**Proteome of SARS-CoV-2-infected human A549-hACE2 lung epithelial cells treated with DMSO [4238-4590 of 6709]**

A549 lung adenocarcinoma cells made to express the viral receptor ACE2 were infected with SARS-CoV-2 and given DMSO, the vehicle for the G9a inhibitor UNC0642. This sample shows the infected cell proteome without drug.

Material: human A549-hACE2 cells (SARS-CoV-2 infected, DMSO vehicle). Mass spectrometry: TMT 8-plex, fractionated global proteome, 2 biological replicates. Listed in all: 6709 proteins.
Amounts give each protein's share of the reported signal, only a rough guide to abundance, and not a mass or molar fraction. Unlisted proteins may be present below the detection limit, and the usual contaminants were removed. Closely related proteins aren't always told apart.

4238. MARCHF5 E3 ubiquitin-protein ligase MARCHF5 [Q9NX47]: 39 ppm
4239. PCNT Pericentrin [O95613]: 39 ppm
4240. CNOT2 CCR4-NOT transcription complex subunit 2 [Q9NZN8]: 39 ppm
4241. COX17 Cytochrome c oxidase copper chaperone [Q14061]: 39 ppm
4242. RABAC1 Prenylated Rab acceptor protein 1 [Q9UI14]: 39 ppm
4243. BRMS1L Breast cancer metastasis-suppressor 1-like protein [Q5PSV4]: 39 ppm
4244. NDC80 Kinetochore protein NDC80 homolog [O14777]: 39 ppm
4245. PIP4K2A Phosphatidylinositol 5-phosphate 4-kinase type-2 alpha [P48426]: 39 ppm
4246. MECR Enoyl-[acyl-carrier-protein] reductase, mitochondrial [Q9BV79]: 39 ppm
4247. CHM Rab proteins geranylgeranyltransferase component A 1 [P24386]: 39 ppm
4248. ZFPL1 Zinc finger protein-like 1 [O95159]: 39 ppm
4249. LRRC20 Leucine-rich repeat-containing protein 20 [Q8TCA0]: 39 ppm
4250. AGA N(4)-(beta-N-acetylglucosaminyl)-L-asparaginase [P20933]: 39 ppm
4251. RSRC1 Serine/Arginine-related protein 53 [Q96IZ7]: 39 ppm
4252. NR2F2/NR2F1 COUP transcription factor 2 [P24468]: 39 ppm
4253. RAB22A Ras-related protein Rab-22A [Q9UL26]: 39 ppm
4254. HMGN4 High mobility group nucleosome-binding domain-containing protein 4 [O00479]: 39 ppm
4255. URB1 Nucleolar pre-ribosomal-associated protein 1 [O60287]: 39 ppm
4256. ISCA2 Iron-sulfur cluster assembly 2 homolog, mitochondrial [Q86U28]: 39 ppm
4257. AFTPH Aftiphilin [Q6ULP2]: 39 ppm
4258. UCKL1 Uridine-cytidine kinase-like 1 [Q9NWZ5]: 39 ppm
4259. POLG DNA polymerase subunit gamma-1 [P54098]: 39 ppm
4260. H3-3A Histone H3.3 [P84243]: 39 ppm
4261. STX12 Syntaxin-12 [Q86Y82]: 39 ppm
4262. STX2 Syntaxin-2 [P32856]: 39 ppm
4263. EP300 Histone acetyltransferase p300 [Q09472]: 39 ppm
4264. KDM5C Lysine-specific demethylase 5C [P41229]: 39 ppm
4265. KMT2B Histone-lysine N-methyltransferase 2B [Q9UMN6]: 39 ppm
4266. HAUS4 HAUS augmin-like complex subunit 4 [Q9H6D7]: 39 ppm
4267. REEP3 Receptor expression-enhancing protein 3 [Q6NUK4]: 39 ppm
4268. TMEM87A Transmembrane protein 87A [Q8NBN3]: 39 ppm
4269. GRB7 Growth factor receptor-bound protein 7 [Q14451]: 39 ppm
4270. CIAO2B Cytosolic iron-sulfur assembly component 2B [Q9Y3D0]: 39 ppm
4271. DPCD Protein DPCD [Q9BVM2]: 39 ppm
4272. NAT1 Arylamine N-acetyltransferase 1 [P18440]: 39 ppm
4273. BCAP29 B-cell receptor-associated protein 29 [Q9UHQ4]: 39 ppm
4274. SIRT3 NAD-dependent protein deacetylase sirtuin-3, mitochondrial [Q9NTG7]: 39 ppm
4275. FLVCR1 Choline/ethanolamine transporter FLVCR1 [Q9Y5Y0]: 39 ppm
4276. INTS11 Integrator complex subunit 11 [Q5TA45]: 39 ppm
4277. GET1 Guided entry of tail-anchored proteins factor 1 [O00258]: 39 ppm
4278. L1RE1 LINE-1 retrotransposable element ORF1 protein [Q9UN81]: 39 ppm
4279. CLTCL1 Clathrin heavy chain 2 [P53675]: 39 ppm
4280. HDHD3 Haloacid dehalogenase-like hydrolase domain-containing protein 3 [Q9BSH5]: 39 ppm
4281. ETNK1 Ethanolamine kinase 1 [Q9HBU6]: 39 ppm
4282. YJU2 Splicing factor YJU2 [Q9BW85]: 39 ppm
4283. SPC24 Kinetochore protein Spc24 [Q8NBT2]: 39 ppm
4284. USP25 Ubiquitin carboxyl-terminal hydrolase 25 [Q9UHP3]: 39 ppm
4285. SLC9A6 Sodium/hydrogen exchanger 6 [Q92581]: 39 ppm
4286. PI4KB Phosphatidylinositol 4-kinase beta [Q9UBF8]: 38 ppm
4287. MED18 Mediator of RNA polymerase II transcription subunit 18 [Q9BUE0]: 38 ppm
4288. RAP1A Ras-related protein Rap-1A [P62834]: 38 ppm
4289. NTMT1 N-terminal Xaa-Pro-Lys N-methyltransferase 1 [Q9BV86]: 38 ppm
4290. DCP1A mRNA-decapping enzyme 1A [Q9NPI6]: 38 ppm
4291. LRRC8D Volume-regulated anion channel subunit LRRC8D [Q7L1W4]: 38 ppm
4292. WDFY1 WD repeat and FYVE domain-containing protein 1 [Q8IWB7]: 38 ppm
4293. MBD2 Methyl-CpG-binding domain protein 2 [Q9UBB5]: 38 ppm
4294. RPS6KA4 Ribosomal protein S6 kinase alpha-4 [O75676]: 38 ppm
4295. YEATS4 YEATS domain-containing protein 4 [O95619]: 38 ppm
4296. MED29 Mediator of RNA polymerase II transcription subunit 29 [Q9NX70]: 38 ppm
4297. PHPT1 14 kDa phosphohistidine phosphatase [Q9NRX4]: 38 ppm
4298. GLCE D-glucuronyl C5-epimerase [O94923]: 38 ppm
4299. NRF1 Nuclear respiratory factor 1 [Q16656]: 38 ppm
4300. CNOT7 CCR4-NOT transcription complex subunit 7 [Q9UIV1]: 38 ppm
4301. TMEM97 Sigma intracellular receptor 2 [Q5BJF2]: 38 ppm
4302. CRELD1 Protein disulfide isomerase CRELD1 [Q96HD1]: 38 ppm
4303. MRPL18 Large ribosomal subunit protein uL18m [Q9H0U6]: 38 ppm
4304. TEP1 Telomerase protein component 1 [Q99973]: 38 ppm
4305. SSH3 Protein phosphatase Slingshot homolog 3 [Q8TE77]: 38 ppm
4306. BID BH3-interacting domain death agonist [P55957]: 38 ppm
4307. NGLY1 Peptide-N(4)-(N-acetyl-beta-glucosaminyl)asparagine amidase [Q96IV0]: 38 ppm
4308. YAF2 YY1-associated factor 2 [Q8IY57]: 38 ppm
4309. NME4 Nucleoside diphosphate kinase, mitochondrial [O00746]: 38 ppm
4310. EPDR1 Mammalian ependymin-related protein 1 [Q9UM22]: 38 ppm
4311. MICALL1 MICAL-like protein 1 [Q8N3F8]: 38 ppm
4312. PDK3 [Pyruvate dehydrogenase (acetyl-transferring)] kinase isozyme 3, mitochondrial [Q15120]: 38 ppm
4313. BCL3 B-cell lymphoma 3 protein [P20749]: 38 ppm
4314. GATAD2A Transcriptional repressor p66-alpha [Q86YP4]: 38 ppm
4315. CHD2 Chromodomain-helicase-DNA-binding protein 2 [O14647]: 38 ppm
4316. LIPA Lysosomal acid lipase/cholesteryl ester hydrolase [P38571]: 38 ppm
4317. PLEKHF2 Pleckstrin homology domain-containing family F member 2 [Q9H8W4]: 38 ppm
4318. UNC119B Protein unc-119 homolog B [A6NIH7]: 38 ppm
4319. CTDP1 RNA polymerase II subunit A C-terminal domain phosphatase [Q9Y5B0]: 38 ppm
4320. SEMA3C Semaphorin-3C [Q99985]: 38 ppm
4321. GLUD2 Glutamate dehydrogenase 2, mitochondrial [P49448]: 38 ppm
4322. PLAUR Urokinase plasminogen activator surface receptor [Q03405]: 38 ppm
4323. TGFB1I1 Transforming growth factor beta-1-induced transcript 1 protein [O43294]: 38 ppm
4324. ASMTL Probable bifunctional dTTP/UTP pyrophosphatase/methyltransferase protein [O95671]: 38 ppm
4325. OGFR Opioid growth factor receptor [Q9NZT2]: 38 ppm
4326. TOE1 Target of EGR1 protein 1 [Q96GM8]: 38 ppm
4327. UEVLD Ubiquitin-conjugating enzyme E2 variant 3 [Q8IX04]: 38 ppm
4328. RALB Ras-related protein Ral-B [P11234]: 38 ppm
4329. ZNF281 Zinc finger protein 281 [Q9Y2X9]: 37 ppm
4330. NBEAL1 Neurobeachin-like protein 1 [Q6ZS30]: 37 ppm
4331. PRAF2 PRA1 family protein 2 [O60831]: 37 ppm
4332. DPP8 Dipeptidyl peptidase 8 [Q6V1X1]: 37 ppm
4333. BIRC2 Baculoviral IAP repeat-containing protein 2 [Q13490]: 37 ppm
4334. NCOA7 Nuclear receptor coactivator 7 [Q8NI08]: 37 ppm
4335. MRPL35 Large ribosomal subunit protein bL35m [Q9NZE8]: 37 ppm
4336. CDKAL1 Threonylcarbamoyladenosine tRNA methylthiotransferase [Q5VV42]: 37 ppm
4337. SLC15A4 Solute carrier family 15 member 4 [Q8N697]: 37 ppm
4338. COMMD7 COMM domain-containing protein 7 [Q86VX2]: 37 ppm
4339. DIPK2A Divergent protein kinase domain 2A [Q8NDZ4]: 37 ppm
4340. ITGA4 Integrin alpha-4 [P13612]: 37 ppm
4341. EMC10 ER membrane protein complex subunit 10 [Q5UCC4]: 37 ppm
4342. SGPP1 Sphingosine-1-phosphate phosphatase 1 [Q9BX95]: 37 ppm
4343. USP19 Ubiquitin carboxyl-terminal hydrolase 19 [O94966]: 37 ppm
4344. INTS9 Integrator complex subunit 9 [Q9NV88]: 37 ppm
4345. CCDC127 Coiled-coil domain-containing protein 127 [Q96BQ5]: 37 ppm
4346. ZMAT2 Zinc finger matrin-type protein 2 [Q96NC0]: 37 ppm
4347. CDCA2 Cell division cycle-associated protein 2 [Q69YH5]: 37 ppm
4348. MTFR1 Mitochondrial fission regulator 1 [Q15390]: 37 ppm
4349. CHD9 Chromodomain-helicase-DNA-binding protein 9 [Q3L8U1]: 37 ppm
4350. DNAJB2 DnaJ homolog subfamily B member 2 [P25686]: 37 ppm
4351. KIAA2013 Uncharacterized protein KIAA2013 [Q8IYS2]: 37 ppm
4352. NSD3 Histone-lysine N-methyltransferase NSD3 [Q9BZ95]: 37 ppm
4353. USP32 Ubiquitin carboxyl-terminal hydrolase 32 [Q8NFA0]: 37 ppm
4354. ZFC3H1 Zinc finger C3H1 domain-containing protein [O60293]: 37 ppm
4355. BRF1 Transcription factor IIIB 90 kDa subunit [Q92994]: 37 ppm
4356. PLP2 Proteolipid protein 2 [Q04941]: 37 ppm
4357. NRBP1 Nuclear receptor-binding protein [Q9UHY1]: 37 ppm
4358. SORBS3 Vinexin [O60504]: 37 ppm
4359. DENND5B DENN domain-containing protein 5B [Q6ZUT9]: 37 ppm
4360. MORC2 ATPase MORC2 [Q9Y6X9]: 37 ppm
4361. CXXC1 CXXC-type zinc finger protein 1 [Q9P0U4]: 37 ppm
4362. KTI12 Protein KTI12 homolog [Q96EK9]: 37 ppm
4363. MRPL34 Large ribosomal subunit protein bL34m [Q9BQ48]: 37 ppm
4364. CSNK1D Casein kinase I isoform delta [P48730]: 37 ppm
4365. MYADM Myeloid-associated differentiation marker [Q96S97]: 37 ppm
4366. BORCS5 BLOC-1-related complex subunit 5 [Q969J3]: 37 ppm
4367. TIMM29 Mitochondrial import inner membrane translocase subunit Tim29 [Q9BSF4]: 37 ppm
4368. PEX5 Peroxisomal targeting signal 1 receptor [P50542]: 37 ppm
4369. GLRX5 Glutaredoxin-related protein 5, mitochondrial [Q86SX6]: 37 ppm
4370. PPP1R21 Protein phosphatase 1 regulatory subunit 21 [Q6ZMI0]: 37 ppm
4371. H6PD GDH/6PGL endoplasmic bifunctional protein [O95479]: 37 ppm
4372. CHDH Choline dehydrogenase, mitochondrial [Q8NE62]: 37 ppm
4373. SNX8 Sorting nexin-8 [Q9Y5X2]: 37 ppm
4374. FGD6 FYVE, RhoGEF and PH domain-containing protein 6 [Q6ZV73]: 37 ppm
4375. ARHGAP26 Rho GTPase-activating protein 26 [Q9UNA1]: 37 ppm
4376. CLCN3 H(+)/Cl(-) exchange transporter 3 [P51790]: 37 ppm
4377. GPCPD1 Glycerophosphocholine phosphodiesterase GPCPD1 [Q9NPB8]: 37 ppm
4378. USP13 Ubiquitin carboxyl-terminal hydrolase 13 [Q92995]: 37 ppm
4379. UBXN6 UBX domain-containing protein 6 [Q9BZV1]: 37 ppm
4380. NBEAL2 Neurobeachin-like protein 2 [Q6ZNJ1]: 37 ppm
4381. NFYC Nuclear transcription factor Y subunit gamma [Q13952]: 37 ppm
4382. LSM12 Protein LSM12 [Q3MHD2]: 37 ppm
4383. TPRKB EKC/KEOPS complex subunit TPRKB [Q9Y3C4]: 37 ppm
4384. DDX49 Probable ATP-dependent RNA helicase DDX49 [Q9Y6V7]: 36 ppm
4385. PACSIN3 Protein kinase C and casein kinase substrate in neurons protein 3 [Q9UKS6]: 36 ppm
4386. MAP2K6 Dual specificity mitogen-activated protein kinase kinase 6 [P52564]: 36 ppm
4387. POLR2J/POLR2J3/POLR2J2 DNA-directed RNA polymerase II subunit RPB11-a [P52435]: 36 ppm
4388. RBM24/RBM38 RNA-binding protein 24 [Q9BX46]: 36 ppm
4389. REPIN1 DNA-binding protein REPIN1 [Q9BWE0]: 36 ppm
4390. ATXN3 Ataxin-3 [P54252]: 36 ppm
4391. JAGN1 Protein jagunal homolog 1 [Q8N5M9]: 36 ppm
4392. SGF29 SAGA-associated factor 29 [Q96ES7]: 36 ppm
4393. PURB Transcriptional regulator protein Pur-beta [Q96QR8]: 36 ppm
4394. PHKG2 Phosphorylase b kinase gamma catalytic chain, liver/testis isoform [P15735]: 36 ppm
4395. AAMP Angio-associated migratory cell protein [Q13685]: 36 ppm
4396. TAP1 Antigen peptide transporter 1 [Q03518]: 36 ppm
4397. TRAPPC5 Trafficking protein particle complex subunit 5 [Q8IUR0]: 36 ppm
4398. NCOA2 Nuclear receptor coactivator 2 [Q15596]: 36 ppm
4399. UQCRQ Cytochrome b-c1 complex subunit 8 [O14949]: 36 ppm
4400. TTC33 Tetratricopeptide repeat protein 33 [Q6PID6]: 36 ppm
4401. MLST8 Target of rapamycin complex subunit LST8 [Q9BVC4]: 36 ppm
4402. LRRC57 Leucine-rich repeat-containing protein 57 [Q8N9N7]: 36 ppm
4403. PHLDB1 Pleckstrin homology-like domain family B member 1 [Q86UU1]: 36 ppm
4404. QRSL1 Glutamyl-tRNA(Gln) amidotransferase subunit A, mitochondrial [Q9H0R6]: 36 ppm
4405. CLK3 Dual specificity protein kinase CLK3 [P49761]: 36 ppm
4406. GUK1 Guanylate kinase [Q16774]: 36 ppm
4407. SEPTIN8 Septin-8 [Q92599]: 36 ppm
4408. HPF1 Histone PARylation factor 1 [Q9NWY4]: 36 ppm
4409. MIDEAS Mitotic deacetylase-associated SANT domain protein [Q6PJG2]: 36 ppm
4410. ACAD10 Acyl-CoA dehydrogenase family member 10 [Q6JQN1]: 36 ppm
4411. HSPA12A Heat shock 70 kDa protein 12A [O43301]: 36 ppm
4412. CEP41 Centrosomal protein of 41 kDa [Q9BYV8]: 36 ppm
4413. ABCA3 Phospholipid-transporting ATPase ABCA3 [Q99758]: 36 ppm
4414. CRELD2 Protein disulfide isomerase CRELD2 [Q6UXH1]: 36 ppm
4415. NUSAP1 Nucleolar and spindle-associated protein 1 [Q9BXS6]: 36 ppm
4416. CAV2 Caveolin-2 [P51636]: 36 ppm
4417. PLCG2 1-phosphatidylinositol 4,5-bisphosphate phosphodiesterase gamma-2 [P16885]: 36 ppm
4418. DYNLT1 Dynein light chain Tctex-type 1 [P63172]: 36 ppm
4419. MBLAC2 Acyl-coenzyme A thioesterase MBLAC2 [Q68D91]: 36 ppm
4420. GGCX Vitamin K-dependent gamma-carboxylase [P38435]: 36 ppm
4421. USP16 Ubiquitin carboxyl-terminal hydrolase 16 [Q9Y5T5]: 36 ppm
4422. ANAPC4 Anaphase-promoting complex subunit 4 [Q9UJX5]: 36 ppm
4423. MTMR12 Myotubularin-related protein 12 [Q9C0I1]: 36 ppm
4424. FBXL20 F-box/LRR-repeat protein 20 [Q96IG2]: 36 ppm
4425. CDC123 Translation initiation factor eIF2 assembly protein [O75794]: 36 ppm
4426. PDRG1 p53 and DNA damage-regulated protein 1 [Q9NUG6]: 36 ppm
4427. DPAGT1 UDP-N-acetylglucosamine--dolichyl-phosphate N-acetylglucosaminephosphotransferase [Q9H3H5]: 36 ppm
4428. FOXRED1 FAD-dependent oxidoreductase domain-containing protein 1 [Q96CU9]: 36 ppm
4429. E2F5/E2F4 Transcription factor E2F5 [Q15329]: 36 ppm
4430. PLEKHG2 Pleckstrin homology domain-containing family G member 2 [Q9H7P9]: 36 ppm
4431. HSF1 Heat shock factor protein 1 [Q00613]: 36 ppm
4432. ALDH1L2 Mitochondrial 10-formyltetrahydrofolate dehydrogenase [Q3SY69]: 36 ppm
4433. RNF167 E3 ubiquitin-protein ligase RNF167 [Q9H6Y7]: 36 ppm
4434. NCBP2 Nuclear cap-binding protein subunit 2 [P52298]: 36 ppm
4435. HPGD 15-hydroxyprostaglandin dehydrogenase [NAD(+)] [P15428]: 35 ppm
4436. RANBP6 Ran-binding protein 6 [O60518]: 35 ppm
4437. DTD1 D-aminoacyl-tRNA deacylase 1 [Q8TEA8]: 35 ppm
4438. DDX31 ATP-dependent DNA helicase DDX31 [Q9H8H2]: 35 ppm
4439. TXNL4A Thioredoxin-like protein 4A [P83876]: 35 ppm
4440. SLU7 Pre-mRNA-splicing factor SLU7 [O95391]: 35 ppm
4441. FCSK L-fucose kinase [Q8N0W3]: 35 ppm
4442. MED24 Mediator of RNA polymerase II transcription subunit 24 [O75448]: 35 ppm
4443. MOCS3 Adenylyltransferase and sulfurtransferase MOCS3 [O95396]: 35 ppm
4444. PBLD Phenazine biosynthesis-like domain-containing protein [P30039]: 35 ppm
4445. RIOK2 Serine/threonine-protein kinase RIO2 [Q9BVS4]: 35 ppm
4446. RPL26L1 Ribosomal protein uL24-like [Q9UNX3]: 35 ppm
4447. NUBPL Iron-sulfur cluster transfer protein NUBPL [Q8TB37]: 35 ppm
4448. MASTL Serine/threonine-protein kinase greatwall [Q96GX5]: 35 ppm
4449. PNO1 RNA-binding protein PNO1 [Q9NRX1]: 35 ppm
4450. HSDL1 Inactive hydroxysteroid dehydrogenase-like protein 1 [Q3SXM5]: 35 ppm
4451. LRRC41 Leucine-rich repeat-containing protein 41 [Q15345]: 35 ppm
4452. ARMC10 Armadillo repeat-containing protein 10 [Q8N2F6]: 35 ppm
4453. IFT122 Intraflagellar transport protein 122 homolog [Q9HBG6]: 35 ppm
4454. DNAL1 Dynein axonemal light chain 1 [Q4LDG9]: 35 ppm
4455. TMED8 Protein TMED8 [Q6PL24]: 35 ppm
4456. TMEM201 Transmembrane protein 201 [Q5SNT2]: 35 ppm
4457. NEK7 Serine/threonine-protein kinase Nek7 [Q8TDX7]: 35 ppm
4458. INTS5 Integrator complex subunit 5 [Q6P9B9]: 35 ppm
4459. KIAA1191 Putative monooxygenase p33MONOX [Q96A73]: 35 ppm
4460. URB2 Unhealthy ribosome biogenesis protein 2 homolog [Q14146]: 35 ppm
4461. COX19 Cytochrome c oxidase assembly protein COX19 [Q49B96]: 35 ppm
4462. IMP3 U3 small nucleolar ribonucleoprotein protein IMP3 [Q9NV31]: 35 ppm
4463. ZMIZ1 Zinc finger MIZ domain-containing protein 1 [Q9ULJ6]: 35 ppm
4464. MTMR10 Myotubularin-related protein 10 [Q9NXD2]: 35 ppm
4465. POLE3 DNA polymerase epsilon subunit 3 [Q9NRF9]: 35 ppm
4466. ZNHIT6 Box C/D snoRNA protein 1 [Q9NWK9]: 35 ppm
4467. ATP5PF ATP synthase peripheral stalk subunit F6, mitochondrial [P18859]: 35 ppm
4468. HMG20A High mobility group protein 20A [Q9NP66]: 35 ppm
4469. NBR1 Next to BRCA1 gene 1 protein [Q14596]: 35 ppm
4470. NCS1 Neuronal calcium sensor 1 [P62166]: 35 ppm
4471. PANK2 Pantothenate kinase 2, mitochondrial [Q9BZ23]: 35 ppm
4472. SNX7 Sorting nexin-7 [Q9UNH6]: 35 ppm
4473. UBE2A Ubiquitin-conjugating enzyme E2 A [P49459]: 35 ppm
4474. WWTR1 WW domain-containing transcription regulator protein 1 [Q9GZV5]: 35 ppm
4475. DERPC Decreased expression in renal and prostate cancer protein [P0CG12]: 35 ppm
4476. NMRAL1 NmrA-like family domain-containing protein 1 [Q9HBL8]: 35 ppm
4477. ATG4B Cysteine protease ATG4B [Q9Y4P1]: 35 ppm
4478. USH1C Harmonin [Q9Y6N9]: 35 ppm
4479. TNPO2 Transportin-2 [O14787]: 35 ppm
4480. BTN2A1 Butyrophilin subfamily 2 member A1 [Q7KYR7]: 35 ppm
4481. SIRT5 NAD-dependent protein deacylase sirtuin-5, mitochondrial [Q9NXA8]: 34 ppm
4482. DCTN5 Dynactin subunit 5 [Q9BTE1]: 34 ppm
4483. UTP25 U3 small nucleolar RNA-associated protein 25 homolog [Q68CQ4]: 34 ppm
4484. CPEB4 Cytoplasmic polyadenylation element-binding protein 4 [Q17RY0]: 34 ppm
4485. ARRB2 Beta-arrestin-2 [P32121]: 34 ppm
4486. MOCS2 Molybdopterin synthase catalytic subunit [O96007]: 34 ppm
4487. COQ3 Ubiquinone biosynthesis O-methyltransferase, mitochondrial [Q9NZJ6]: 34 ppm
4488. AMFR E3 ubiquitin-protein ligase AMFR [Q9UKV5]: 34 ppm
4489. AGFG2 Arf-GAP domain and FG repeat-containing protein 2 [O95081]: 34 ppm
4490. RSRC2 Arginine/serine-rich coiled-coil protein 2 [Q7L4I2]: 34 ppm
4491. GUSB Beta-glucuronidase [P08236]: 34 ppm
4492. MTMR1 Phosphatidylinositol-3-phosphate phosphatase MTMR1 [Q13613]: 34 ppm
4493. TIMM17B Mitochondrial import inner membrane translocase subunit Tim17-B [O60830]: 34 ppm
4494. SEPTIN6 Septin-6 [Q14141]: 34 ppm
4495. LSM8 U6 snRNA-associated Sm-like protein LSm8 [O95777]: 34 ppm
4496. AKT1S1 Proline-rich AKT1 substrate 1 [Q96B36]: 34 ppm
4497. DNAJC12 DnaJ homolog subfamily C member 12 [Q9UKB3]: 34 ppm
4498. TRAPPC2L Trafficking protein particle complex subunit 2-like protein [Q9UL33]: 34 ppm
4499. MTM1 Myotubularin [Q13496]: 34 ppm
4500. VMA21 Vacuolar ATPase assembly integral membrane protein VMA21 [Q3ZAQ7]: 34 ppm
4501. WDR41 WD repeat-containing protein 41 [Q9HAD4]: 34 ppm
4502. TMEM65 Transmembrane protein 65 [Q6PI78]: 34 ppm
4503. IGFBP4 Insulin-like growth factor-binding protein 4 [P22692]: 34 ppm
4504. TMEM209 Transmembrane protein 209 [Q96SK2]: 34 ppm
4505. HSD17B7 3-keto-steroid reductase/17-beta-hydroxysteroid dehydrogenase 7 [P56937]: 34 ppm
4506. MORC3 MORC family CW-type zinc finger protein 3 [Q14149]: 34 ppm
4507. NR2C2AP Nuclear receptor 2C2-associated protein [Q86WQ0]: 34 ppm
4508. EIF1AD Probable RNA-binding protein EIF1AD [Q8N9N8]: 34 ppm
4509. ADISSP Adipose-secreted signaling protein [Q9GZN8]: 34 ppm
4510. GLE1 mRNA export factor GLE1 [Q53GS7]: 34 ppm
4511. ARMC6 Armadillo repeat-containing protein 6 [Q6NXE6]: 34 ppm
4512. MTHFSD Methenyltetrahydrofolate synthase domain-containing protein [Q2M296]: 34 ppm
4513. HPS5 BLOC-2 complex member HPS5 [Q9UPZ3]: 34 ppm
4514. RANBP10 Ran-binding protein 10 [Q6VN20]: 34 ppm
4515. FBXO3 F-box only protein 3 [Q9UK99]: 34 ppm
4516. PDZD11 PDZ domain-containing protein 11 [Q5EBL8]: 34 ppm
4517. VPS11 Vacuolar protein sorting-associated protein 11 homolog [Q9H270]: 34 ppm
4518. PRKCD Protein kinase C delta type [Q05655]: 34 ppm
4519. RNF220 E3 ubiquitin-protein ligase RNF220 [Q5VTB9]: 34 ppm
4520. ABLIM2 Actin-binding LIM protein 2 [Q6H8Q1]: 33 ppm
4521. MED4 Mediator of RNA polymerase II transcription subunit 4 [Q9NPJ6]: 33 ppm
4522. HAUS8 HAUS augmin-like complex subunit 8 [Q9BT25]: 33 ppm
4523. MLLT3 Protein AF-9 [P42568]: 33 ppm
4524. ZBTB38 Zinc finger and BTB domain-containing protein 38 [Q8NAP3]: 33 ppm
4525. NEMP1 Nuclear envelope integral membrane protein 1 [O14524]: 33 ppm
4526. CCNYL1 Cyclin-Y-like protein 1 [Q8N7R7]: 33 ppm
4527. AUH Methylglutaconyl-CoA hydratase, mitochondrial [Q13825]: 33 ppm
4528. RPP25L Ribonuclease P protein subunit p25-like protein [Q8N5L8]: 33 ppm
4529. ZNF787 Zinc finger protein 787 [Q6DD87]: 33 ppm
4530. SERF2 Small EDRK-rich factor 2 [P84101]: 33 ppm
4531. PAIP2 Polyadenylate-binding protein-interacting protein 2 [Q9BPZ3]: 33 ppm
4532. KIAA0319L Dyslexia-associated protein KIAA0319-like protein [Q8IZA0]: 33 ppm
4533. LLPH Protein LLP homolog [Q9BRT6]: 33 ppm
4534. NOL3 Nucleolar protein 3 [O60936]: 33 ppm
4535. PEA15 Astrocytic phosphoprotein PEA-15 [Q15121]: 33 ppm
4536. PHRF1 PHD and RING finger domain-containing protein 1 [Q9P1Y6]: 33 ppm
4537. GALNT10 Polypeptide N-acetylgalactosaminyltransferase 10 [Q86SR1]: 33 ppm
4538. LSM4 U6 snRNA-associated Sm-like protein LSm4 [Q9Y4Z0]: 33 ppm
4539. PET100 Protein PET100 homolog, mitochondrial [P0DJ07]: 33 ppm
4540. LRRC8A Volume-regulated anion channel subunit LRRC8A [Q8IWT6]: 33 ppm
4541. IGF2 Insulin-like growth factor 2 [P01344]: 33 ppm
4542. SNUPN Snurportin-1 [O95149]: 33 ppm
4543. TMEM167A Protein kish-A [Q8TBQ9]: 33 ppm
4544. RBFOX2/RBFOX1 RNA binding protein fox-1 homolog 2 [O43251]: 33 ppm
4545. GTPBP10 GTP-binding protein 10 [A4D1E9]: 33 ppm
4546. REL Proto-oncogene c-Rel [Q04864]: 33 ppm
4547. MOB2 MOB kinase activator 2 [Q70IA6]: 33 ppm
4548. PRPF18 Pre-mRNA-splicing factor 18 [Q99633]: 33 ppm
4549. DHRSX Polyprenol dehydrogenase [Q8N5I4]: 33 ppm
4550. CTDSPL2 CTD small phosphatase-like protein 2 [Q05D32]: 33 ppm
4551. LRP8 Low-density lipoprotein receptor-related protein 8 [Q14114]: 33 ppm
4552. TTC28 Tetratricopeptide repeat protein 28 [Q96AY4]: 33 ppm
4553. SENP3 Sentrin-specific protease 3 [Q9H4L4]: 33 ppm
4554. PARP9 Protein mono-ADP-ribosyltransferase PARP9 [Q8IXQ6]: 33 ppm
4555. FKBP11 Peptidyl-prolyl cis-trans isomerase FKBP11 [Q9NYL4]: 33 ppm
4556. CFAP36 Cilia- and flagella-associated protein 36 [Q96G28]: 33 ppm
4557. TAF2 Transcription initiation factor TFIID subunit 2 [Q6P1X5]: 33 ppm
4558. DYM Dymeclin [Q7RTS9]: 33 ppm
4559. CD276 CD276 antigen [Q5ZPR3]: 33 ppm
4560. FBXO17 F-box only protein 17 [Q96EF6]: 33 ppm
4561. NAA40 N-alpha-acetyltransferase 40 [Q86UY6]: 33 ppm
4562. LSM6 U6 snRNA-associated Sm-like protein LSm6 [P62312]: 33 ppm
4563. HAUS1 HAUS augmin-like complex subunit 1 [Q96CS2]: 33 ppm
4564. ITGA1 Integrin alpha-1 [P56199]: 33 ppm
4565. UBE2R2 Ubiquitin-conjugating enzyme E2 R2 [Q712K3]: 33 ppm
4566. MBTPS2 Membrane-bound transcription factor site-2 protease [O43462]: 33 ppm
4567. PDP1 [Pyruvate dehydrogenase [acetyl-transferring]]-phosphatase 1, mitochondrial [Q9P0J1]: 33 ppm
4568. METTL2A tRNA N(3)-cytidine methyltransferase METTL2A [Q96IZ6]: 33 ppm
4569. COPS8 COP9 signalosome complex subunit 8 [Q99627]: 33 ppm
4570. TRAPPC1 Trafficking protein particle complex subunit 1 [Q9Y5R8]: 33 ppm
4571. FGFR1 Fibroblast growth factor receptor 1 [P11362]: 33 ppm
4572. HIF1AN Hypoxia-inducible factor 1-alpha inhibitor [Q9NWT6]: 33 ppm
4573. TDRKH Tudor and KH domain-containing protein [Q9Y2W6]: 33 ppm
4574. TARBP1 tRNA (guanosine(18)-2'-O)-methyltransferase TARBP1 [Q13395]: 33 ppm
4575. TDP2 Tyrosyl-DNA phosphodiesterase 2 [O95551]: 33 ppm
4576. BCL2L1 Bcl-2-like protein 1 [Q07817]: 33 ppm
4577. UVRAG UV radiation resistance-associated gene protein [Q9P2Y5]: 33 ppm
4578. NGDN Neuroguidin [Q8NEJ9]: 32 ppm
4579. UBXN2B UBX domain-containing protein 2B [Q14CS0]: 32 ppm
4580. ERAL1 GTPase Era, mitochondrial [O75616]: 32 ppm
4581. CDCA8 Borealin [Q53HL2]: 32 ppm
4582. COX7C Cytochrome c oxidase subunit 7C, mitochondrial [P15954]: 32 ppm
4583. PPP1CC Serine/threonine-protein phosphatase PP1-gamma catalytic subunit [P36873]: 32 ppm
4584. ZNHIT2 Zinc finger HIT domain-containing protein 2 [Q9UHR6]: 32 ppm
4585. IGSF3 Immunoglobulin superfamily member 3 [O75054]: 32 ppm
4586. BCKDHB 2-oxoisovalerate dehydrogenase subunit beta, mitochondrial [P21953]: 32 ppm
4587. MBD3 Methyl-CpG-binding domain protein 3 [O95983]: 32 ppm
4588. DNAH11 Dynein axonemal heavy chain 11 [Q96DT5]: 32 ppm
4589. C1GALT1C1 C1GALT1-specific chaperone 1 [Q96EU7]: 32 ppm
4590. TRMT61B tRNA (adenine(58)-N(1))-methyltransferase, mitochondrial [Q9BVS5]: 32 ppm